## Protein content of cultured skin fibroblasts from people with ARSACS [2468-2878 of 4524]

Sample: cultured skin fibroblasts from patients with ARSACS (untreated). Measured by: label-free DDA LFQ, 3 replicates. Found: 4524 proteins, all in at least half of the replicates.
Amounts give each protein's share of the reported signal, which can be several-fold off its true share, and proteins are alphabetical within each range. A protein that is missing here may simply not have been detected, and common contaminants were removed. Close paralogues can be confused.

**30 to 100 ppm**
AAMP (Angio-associated migratory cell protein); ABCF3 (ATP-binding cassette sub-family F member 3); ABHD11 (sn-1-specific diacylglycerol lipase ABHD11); ABHD12 (Lysophosphatidylserine lipase ABHD12); ABLIM3 (Actin-binding LIM protein 3); ACSS2 (Acetyl-coenzyme A synthetase, cytoplasmic); ACY1 (Aminoacylase-1); ADA (Adenosine deaminase); ADI1 (Acireductone dioxygenase); AFG3L2 (Mitochondrial inner membrane m-AAA protease component AFG3L2); AGA (N(4)-(beta-N-acetylglucosaminyl)-L-asparaginase); AKAP13 (A-kinase anchor protein 13); AKAP8 (A-kinase anchor protein 8); ALDH2 (Aldehyde dehydrogenase, mitochondrial); ALG5 (Dolichyl-phosphate beta-glucosyltransferase); ANKRD17 (Ankyrin repeat domain-containing protein 17); ANO6 (Anoctamin-6); APOOL (MICOS complex subunit MIC27); ARHGDIB (Rho GDP-dissociation inhibitor 2); ARHGEF10 (Rho guanine nucleotide exchange factor 10); ARIH1 (E3 ubiquitin-protein ligase ARIH1).
ARL2 (ADP-ribosylation factor-like protein 2); ARL2BP (ADP-ribosylation factor-like protein 2-binding protein); ARMCX2 (Armadillo repeat-containing X-linked protein 2); ASCC2 (Activating signal cointegrator 1 complex subunit 2); ASMTL (Probable bifunctional dTTP/UTP pyrophosphatase/methyltransferase protein); ATXN2 (Ataxin-2); B3GAT3 (Galactosylgalactosylxylosylprotein 3-beta-glucuronosyltransferase 3); B3GLCT (Beta-1,3-glucosyltransferase); BCCIP (BRCA2 and CDKN1A-interacting protein); BCL10 (B-cell lymphoma/leukemia 10); BET1 (BET1 homolog); BLTP3B (Bridge-like lipid transfer protein family member 3B); BMP2K (BMP-2-inducible protein kinase); BRCC3 (Lys-63-specific deubiquitinase BRCC36); CAPN5 (Calpain-5); CCAR1 (Cell division cycle and apoptosis regulator protein 1); CCDC93 (Coiled-coil domain-containing protein 93); CCDC9B (Coiled-coil domain-containing protein 9B); CCS (Copper chaperone for superoxide dismutase); CD99L2 (CD99 antigen-like protein 2); CDA (Cytidine deaminase).
CDC123 (Translation initiation factor eIF2 assembly protein); CDH11 (Cadherin-11); CDK11B/CDK11A (Cyclin-dependent kinase 11B); CDKN2A (Cyclin-dependent kinase inhibitor 2A); CENPF (Centromere protein F); CETN2/CETN1 (Centrin-2); CFAP20 (Cilia- and flagella-associated protein 20); CHID1 (Chitinase domain-containing protein 1); CHLSN (Protein cholesin); CHMP2A (Charged multivesicular body protein 2a); CHMP3 (Charged multivesicular body protein 3); CIAO1 (Probable cytosolic iron-sulfur protein assembly protein CIAO1); CISD1 (CDGSH iron-sulfur domain-containing protein 1); CLASP1 (CLIP-associating protein 1); CLMP (CXADR-like membrane protein); CLUH (Clustered mitochondria protein homolog); CNN1 (Calponin-1); CNOT3 (CCR4-NOT transcription complex subunit 3); CNPY3 (Protein canopy homolog 3); COA6 (Cytochrome c oxidase assembly factor 6 homolog); COG6 (Conserved oligomeric Golgi complex subunit 6).
COL18A1 (Collagen alpha-1(XVIII) chain); COMMD10 (COMM domain-containing protein 10); COMMD3 (COMM domain-containing protein 3); COMMD6 (COMM domain-containing protein 6); CPQ (Carboxypeptidase Q); CSK (Tyrosine-protein kinase CSK); CUL5 (Cullin-5); DAP3 (Small ribosomal subunit protein mS29); DCUN1D1 (DCN1-like protein 1); DDX23 (Probable ATP-dependent RNA helicase DDX23); DENND10/DENND10P1 (DENN domain-containing protein 10); DFFA (DNA fragmentation factor subunit alpha); DHFR (Dihydrofolate reductase); DHX29 (ATP-dependent RNA helicase DHX29); DHX30 (ATP-dependent RNA helicase DHX30); DHX36 (ATP-dependent DNA/RNA helicase DHX36); DLG1 (Disks large homolog 1); DLGAP4 (Disks large-associated protein 4); DNAJA3 (DnaJ homolog subfamily A member 3, mitochondrial); DNAJC1 (DnaJ homolog subfamily C member 1); DNM1 (Dynamin-1).
DOCK5 (Dedicator of cytokinesis protein 5); DRAP1 (Dr1-associated corepressor); DTD1 (D-aminoacyl-tRNA deacylase 1); DUSP23 (Dual specificity protein phosphatase 23); EBNA1BP2 (Probable rRNA-processing protein EBP2); EHBP1 (EH domain-binding protein 1); EHHADH (Peroxisomal bifunctional enzyme); EIF4G3 (Eukaryotic translation initiation factor 4 gamma 3); ELOVL1 (Very long chain fatty acid elongase 1); EMC10 (ER membrane protein complex subunit 10); EMC4 (ER membrane protein complex subunit 4); EMC8 (ER membrane protein complex subunit 8); EMILIN1 (EMILIN-1); EOGT (EGF domain-specific O-linked N-acetylglucosamine transferase); EPHA2 (Ephrin type-A receptor 2); EPS15 (Epidermal growth factor receptor substrate 15); ERAP2 (Endoplasmic reticulum aminopeptidase 2); ERC1 (ELKS/Rab6-interacting/CAST family member 1); EXOC3 (Exocyst complex component 3); EXOSC10 (Exosome complex component 10); EXOSC4 (Exosome complex component RRP41).
EXOSC6 (Exosome complex component MTR3); EXOSC7 (Exosome complex component RRP42); FAS (Tumor necrosis factor receptor superfamily member 6); FBN1 (Fibrillin-1); FECH (Ferrochelatase, mitochondrial); FHIP2A (FHF complex subunit HOOK interacting protein 2A); FHOD1 (FH1/FH2 domain-containing protein 1); FIP1L1 (Pre-mRNA 3'-end-processing factor FIP1); FKBP15 (FK506-binding protein 15); FNDC3B (Fibronectin type III domain-containing protein 3B); FXN (Frataxin, mitochondrial); GAK (Cyclin-G-associated kinase); GALNT5 (Polypeptide N-acetylgalactosaminyltransferase 5); GATD1 (Glutamine amidotransferase-like class 1 domain-containing protein 1); GBP2 (Guanylate-binding protein 2); GCC1 (GRIP and coiled-coil domain-containing protein 1); GGCT (Gamma-glutamylcyclotransferase); GGCX (Vitamin K-dependent gamma-carboxylase); GIT1 (ARF GTPase-activating protein GIT1); GLRX5 (Glutaredoxin-related protein 5, mitochondrial); GLT8D2 (Glycosyltransferase 8 domain-containing protein 2).
GMPR2 (GMP reductase 2); GNA13 (Guanine nucleotide-binding protein subunit alpha-13); GNAQ (Guanine nucleotide-binding protein G(q) subunit alpha); GNB4 (Guanine nucleotide-binding protein subunit beta-4); GOLGA5 (Golgin subfamily A member 5); GOLM2 (Protein GOLM2); GON7 (EKC/KEOPS complex subunit GON7); GOSR1 (Golgi SNAP receptor complex member 1); GPAT3 (Glycerol-3-phosphate acyltransferase 3); GSDME (Gasdermin-E); GSTM4 (Glutathione S-transferase Mu 4); H1-10 (Histone H1.10); H6PD (GDH/6PGL endoplasmic bifunctional protein); HAT1 (Histone acetyltransferase type B catalytic subunit); HCFC1 (Host cell factor 1); HCLS1 (Hematopoietic lineage cell-specific protein); HECTD3 (E3 ubiquitin-protein ligase HECTD3); HEXIM1 (Protein HEXIM1); HIBCH (3-hydroxyisobutyryl-CoA hydrolase, mitochondrial); HMBS (Porphobilinogen deaminase); HNRNPLL (Heterogeneous nuclear ribonucleoprotein L-like).
HSD17B11 (Estradiol 17-beta-dehydrogenase 11); HSPA13 (Heat shock 70 kDa protein 13); HSPA14 (Heat shock 70 kDa protein 14); HSPB8 (Heat shock protein beta-8); HSPBP1 (Hsp70-binding protein 1); HSPG2 (Basement membrane-specific heparan sulfate proteoglycan core protein); IFT27 (Intraflagellar transport protein 27 homolog); IGF2BP3 (Insulin-like growth factor 2 mRNA-binding protein 3); IGFBP3 (Insulin-like growth factor-binding protein 3); IGFBP7 (Insulin-like growth factor-binding protein 7); IK (Protein Red); IMPACT (Protein IMPACT); IPO4 (Importin-4); IRF2BP2 (Interferon regulatory factor 2-binding protein 2); ISOC2 (Isochorismatase domain-containing protein 2); ITCH (E3 ubiquitin-protein ligase Itchy homolog); ITGA11 (Integrin alpha-11); ITGB3 (Integrin beta-3); IVD (Isovaleryl-CoA dehydrogenase, mitochondrial); KDELR1 (ER lumen protein-retaining receptor 1); KGD4 (Alpha-ketoglutarate dehydrogenase component 4).
KIF13B (Kinesin-like protein KIF13B); KIF2A (Kinesin-like protein KIF2A); LANCL2 (LanC-like protein 2); LARP4 (La-related protein 4); LBH (Protein LBH); LGALS3BP (Galectin-3-binding protein); LUZP1 (Leucine zipper protein 1); LYPLA1 (Acyl-protein thioesterase 1); LZIC (Protein LZIC); M6PR (Cation-dependent mannose-6-phosphate receptor); MAGI1 (Membrane-associated guanylate kinase, WW and PDZ domain-containing protein 1); MAN1B1 (Endoplasmic reticulum mannosyl-oligosaccharide 1,2-alpha-mannosidase); MAP2K4 (Dual specificity mitogen-activated protein kinase kinase 4); MAPRE2 (Microtubule-associated protein RP/EB family member 2); MCM6 (DNA replication licensing factor MCM6); METTL9 (Protein-L-histidine N-pros-methyltransferase); MFGE8 (Lactadherin); MGAT2 (Alpha-1,6-mannosyl-glycoprotein 2-beta-N-acetylglucosaminyltransferase); MICAL2 ([F-actin]-monooxygenase MICAL2); MKI67 (Proliferation marker protein Ki-67); MMP24OS (Protein MMP24OS).
MOV10 (Helicase MOV-10); MRI1 (Methylthioribose-1-phosphate isomerase); MRPL13 (Large ribosomal subunit protein uL13m); MRPL24 (Large ribosomal subunit protein uL24m); MRPL3 (Large ribosomal subunit protein uL3m); MRPL39 (Large ribosomal subunit protein mL39); MRPL42 (Large ribosomal subunit protein mL42); MRPL47 (Large ribosomal subunit protein uL29m); MRPS35 (Small ribosomal subunit protein mS35); MSH2 (DNA mismatch repair protein Msh2); MSMO1 (Methylsterol monooxygenase 1); MTA2 (Metastasis-associated protein MTA2); MTHFD1L (Monofunctional C1-tetrahydrofolate synthase, mitochondrial); MTHFD2 (Bifunctional methylenetetrahydrofolate dehydrogenase/cyclohydrolase, mitochondrial); MTMR6 (Phosphatidylinositol-3,5-bisphosphate 3-phosphatase MTMR6); MTREX (Exosome RNA helicase MTR4); MTX2 (Metaxin-2); MXRA8 (Matrix remodeling-associated protein 8); NCAPD2 (Condensin complex subunit 1); NDC80 (Kinetochore protein NDC80 homolog); NDUFS6 (NADH dehydrogenase [ubiquinone] iron-sulfur protein 6, mitochondrial).
NDUFV2 (NADH dehydrogenase [ubiquinone] flavoprotein 2, mitochondrial); NDUFV3 (NADH dehydrogenase [ubiquinone] flavoprotein 3, mitochondrial); NFKB2 (Nuclear factor NF-kappa-B p100 subunit); NHERF1 (Na(+)/H(+) exchange regulatory cofactor NHE-RF1); NHLRC2 (NHL repeat-containing protein 2); NIFK (MKI67 FHA domain-interacting nucleolar phosphoprotein); NIPSNAP2 (Protein NipSnap homolog 2); NMES1 (Normal mucosa of esophagus-specific gene 1 protein); NOC2L (Nucleolar complex protein 2 homolog); NOP2 (28S rRNA (cytosine(4447)-C(5))-methyltransferase); NOSIP (Nitric oxide synthase-interacting protein); NPEPL1 (Probable aminopeptidase NPEPL1); NT5C (5'(3')-deoxyribonucleotidase, cytosolic type); NTAN1 (Protein N-terminal asparagine amidohydrolase); NTPCR (Cancer-related nucleoside-triphosphatase); NUDCD2 (NudC domain-containing protein 2); NUDT9 (ADP-ribose pyrophosphatase, mitochondrial); NUP107 (Nuclear pore complex protein Nup107); NUP155 (Nuclear pore complex protein Nup155); NUP37 (Nucleoporin Nup37); NUP43 (Nucleoporin Nup43).
NUP50 (Nuclear pore complex protein Nup50); NUP58 (Nucleoporin p58/p45); OGA (Protein O-GlcNAcase); OS9 (Protein OS-9); OSBPL9 (Oxysterol-binding protein-related protein 9); OXCT1 (Succinyl-CoA:3-ketoacid coenzyme A transferase 1, mitochondrial); PACS1 (Phosphofurin acidic cluster sorting protein 1); PARN (Poly(A)-specific ribonuclease PARN); PARP9 (Protein mono-ADP-ribosyltransferase PARP9); PDCL3 (Phosducin-like protein 3); PDE12 (2',5'-phosphodiesterase 12); PDPK1/PDPK2P (3-phosphoinositide-dependent protein kinase 1); PDS5A (Sister chromatid cohesion protein PDS5 homolog A); PDS5B (Sister chromatid cohesion protein PDS5 homolog B); PELP1 (Proline-, glutamic acid- and leucine-rich protein 1); PES1 (Pescadillo homolog); PEX19 (Peroxisomal biogenesis factor 19); PGM2L1 (Glucose 1,6-bisphosphate synthase); PHLDB1 (Pleckstrin homology-like domain family B member 1); PI4K2A (Phosphatidylinositol 4-kinase type 2-alpha); PIGK (GPI-anchor transamidase).
PIGS (GPI-anchor transamidase component PIGS); PIH1D1 (PIH1 domain-containing protein 1); PIK3C3 (Phosphatidylinositol 3-kinase catalytic subunit type 3); PIP4K2C (Phosphatidylinositol 5-phosphate 4-kinase type-2 gamma); PKN1 (Serine/threonine-protein kinase N1); PLIN2 (Perilipin-2); PLRG1 (Pleiotropic regulator 1); PLXNB2 (Plexin-B2); PMPCB (Mitochondrial-processing peptidase subunit beta); PNPT1 (Polyribonucleotide nucleotidyltransferase 1, mitochondrial); POLE3 (DNA polymerase epsilon subunit 3); POLR1A (DNA-directed RNA polymerase I subunit RPA1); POLR1C (DNA-directed RNA polymerases I and III subunit RPAC1); POLR2B (DNA-directed RNA polymerase II subunit RPB2); POLR2J/POLR2J2/POLR2J3 (DNA-directed RNA polymerase II subunit RPB11-a); POLR2L (DNA-directed RNA polymerases I, II, and III subunit RPABC5); PPFIA1 (Liprin-alpha-1); PPID (Peptidyl-prolyl cis-trans isomerase D); PPIE (Peptidyl-prolyl cis-trans isomerase E); PPIF (Peptidyl-prolyl cis-trans isomerase F, mitochondrial); PPP2R5C (Serine/threonine-protein phosphatase 2A 56 kDa regulatory subunit gamma isoform).
PPP2R5E (Serine/threonine-protein phosphatase 2A 56 kDa regulatory subunit epsilon isoform); PPP6C (Serine/threonine-protein phosphatase 6 catalytic subunit); PPWD1 (Peptidylprolyl isomerase domain and WD repeat-containing protein 1); PRKAB1 (5'-AMP-activated protein kinase subunit beta-1); PRKCD (Protein kinase C delta type); PRKG1 (cGMP-dependent protein kinase 1); PRP4K (Serine/threonine-protein kinase PRP4 homolog); PRPF31 (U4/U6 small nuclear ribonucleoprotein Prp31); PRPSAP1 (Phosphoribosyl pyrophosphate synthase-associated protein 1); PRPSAP2 (Phosphoribosyl pyrophosphate synthase-associated protein 2); PRRC2A (Protein PRRC2A); PRRX1 (Paired mesoderm homeobox protein 1); PTCD3 (Small ribosomal subunit protein mS39); PTPN23 (Tyrosine-protein phosphatase non-receptor type 23); PVR (Poliovirus receptor); PYCARD (Apoptosis-associated speck-like protein containing a CARD); PYCR2 (Pyrroline-5-carboxylate reductase 2); PYCR3 (Pyrroline-5-carboxylate reductase 3); RAB8B (Ras-related protein Rab-8B); RAB9A (Ras-related protein Rab-9A); RABEP1 (Rab GTPase-binding effector protein 1).
RABGAP1 (Rab GTPase-activating protein 1); RABGEF1 (Rab5 GDP/GTP exchange factor); RABGGTB (Geranylgeranyl transferase type-2 subunit beta); RABL6 (Rab-like protein 6); RAC2 (Ras-related C3 botulinum toxin substrate 2); RANBP3 (Ran-binding protein 3); RANBP6 (Ran-binding protein 6); RAP2B (Ras-related protein Rap-2b); RASA3 (Ras GTPase-activating protein 3); RBFOX2 (RNA binding protein fox-1 homolog 2); RBM12 (RNA-binding protein 12); RBM17 (Splicing factor 45); RGS10 (Regulator of G-protein signaling 10); RILPL1 (RILP-like protein 1); RLIG1 (RNA ligase 1); RPL7L1 (Ribosomal protein uL30-like); RPRD1A (Regulation of nuclear pre-mRNA domain-containing protein 1A); RPRD1B (Regulation of nuclear pre-mRNA domain-containing protein 1B); RRP12 (RRP12-like protein); RUFY2 (RUN and FYVE domain-containing protein 2); RWDD1 (RWD domain-containing protein 1).
S100A3 (Protein S100-A3); SAP18 (Histone deacetylase complex subunit SAP18); SCAF4 (SR-related and CTD-associated factor 4); SDC1 (Syndecan-1); SDHC (Succinate dehydrogenase cytochrome b560 subunit, mitochondrial); SEC24B (Protein transport protein Sec24B); SH2D4A (SH2 domain-containing protein 4A); SH3BP4 (SH3 domain-binding protein 4); SH3BP5L (SH3 domain-binding protein 5-like); SH3GLB2 (Endophilin-B2); SLC25A20 (Mitochondrial carnitine/acylcarnitine carrier protein); SLC44A2 (Choline transporter-like protein 2); SLC4A4 (Electrogenic sodium bicarbonate cotransporter 1); SLC7A5 (Large neutral amino acids transporter small subunit 1); SLTM (SAFB-like transcription modulator); SMC2 (Structural maintenance of chromosomes protein 2); SMC3 (Structural maintenance of chromosomes protein 3); SMN1 (Survival motor neuron protein); SNAPIN (SNARE-associated protein Snapin); SNRNP40 (U5 small nuclear ribonucleoprotein 40 kDa protein); SNTB2 (Beta-2-syntrophin).
SNW1 (SNW domain-containing protein 1); SNX27 (Sorting nexin-27); SON (Protein SON); SPPL2A (Signal peptide peptidase-like 2A); SPR (Sepiapterin reductase); SRC (Proto-oncogene tyrosine-protein kinase Src); SRPK1 (SRSF protein kinase 1); SRRM1 (Serine/arginine repetitive matrix protein 1); SRSF11 (Serine/arginine-rich splicing factor 11); STRN (Striatin); STRN4 (Striatin-4); STX16 (Syntaxin-16); STX5 (Syntaxin-5); SUN1 (SUN domain-containing protein 1); SVIL (Supervillin); SYNJ2BP (Synaptojanin-2-binding protein); TAOK1 (Serine/threonine-protein kinase TAO1); TBC1D2B (TBC1 domain family member 2B); TBCE (Tubulin-specific chaperone E); TBL1XR1 (F-box-like/WD repeat-containing protein TBL1XR1); TCEA1 (Transcription elongation factor A protein 1).
TENM2 (Teneurin-2); TFAM (Transcription factor A, mitochondrial); THUMPD1 (THUMP domain-containing protein 1); TIA1 (Cytotoxic granule associated RNA binding protein TIA1); TJP2 (Tight junction protein 2); TKFC (Triokinase/FMN cyclase); TMEM175 (Endosomal/lysosomal proton channel TMEM175); TMEM181 (Transmembrane protein 181); TMEM245 (Transmembrane protein 245); TMEM87B (Transmembrane protein 87B); TMOD2 (Tropomodulin-2); TNPO3 (Transportin-3); TOMM40 (Mitochondrial import receptor subunit TOM40 homolog); TOR1B (Torsin-1B); TPRG1L (Tumor protein p63-regulated gene 1-like protein); TPST1 (Protein-tyrosine sulfotransferase 1); TRADD (Tumor necrosis factor receptor type 1-associated DEATH domain protein); TRIM16 (Tripartite motif-containing protein 16); TRIM21 (E3 ubiquitin-protein ligase TRIM21); TRIP12 (E3 ubiquitin-protein ligase TRIP12); TRIP4 (Activating signal cointegrator 1).
TRMT10C (tRNA methyltransferase 10 homolog C); TRNT1 (CCA tRNA nucleotidyltransferase 1, mitochondrial); TRRAP (Transformation/transcription domain-associated protein); TSPAN6 (Tetraspanin-6); TTC1 (Tetratricopeptide repeat protein 1); TUBGCP2 (Gamma-tubulin complex component 2); TUSC3 (Dolichyl-diphosphooligosaccharide--protein glycosyltransferase subunit TUSC3); TVP23B/TVP23C (Golgi apparatus membrane protein TVP23 homolog B); TXNRD2 (Thioredoxin reductase 2, mitochondrial); UBA5 (Ubiquitin-like modifier-activating enzyme 5); UBASH3B (Ubiquitin-associated and SH3 domain-containing protein B); UBE2G1 (Ubiquitin-conjugating enzyme E2 G1); UBE2R2 (Ubiquitin-conjugating enzyme E2 R2); UBE3A (Ubiquitin-protein ligase E3A); UBL3 (Ubiquitin-like protein 3); UBTF (Nucleolar transcription factor 1); UFSP2 (Ufm1-specific protease 2); USP24 (Ubiquitin carboxyl-terminal hydrolase 24); USP47 (Ubiquitin carboxyl-terminal hydrolase 47); UTP14A (U3 small nucleolar RNA-associated protein 14 homolog A); VAC14 (Protein VAC14 homolog).
VAMP7 (Vesicle-associated membrane protein 7); VMA21 (Vacuolar ATPase assembly integral membrane protein VMA21); VPS26C (Vacuolar protein sorting-associated protein 26C); VPS28 (Vacuolar protein sorting-associated protein 28 homolog); WASH2P/WASH3P/WASHC1 (WAS protein family homolog 2); WASHC4 (WASH complex subunit 4); WDR12 (Ribosome biogenesis protein WDR12); WDR43 (WD repeat-containing protein 43); WDR75 (WD repeat-containing protein 75); XPO5 (Exportin-5); XPO7 (Exportin-7); YIPF4 (Protein YIPF4).